MGAL_10B028849 Fructose-bisphosphate aldolase, Mytilus galloprovincialis

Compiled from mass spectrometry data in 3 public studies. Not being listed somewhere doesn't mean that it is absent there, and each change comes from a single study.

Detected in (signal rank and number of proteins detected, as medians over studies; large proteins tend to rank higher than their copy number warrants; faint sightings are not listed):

hemocytes | no. 26 of 1100 (1 study)
gill | no. 100 of 3600 (1 study)
oocytes | no. 580 of 2700 (1 study)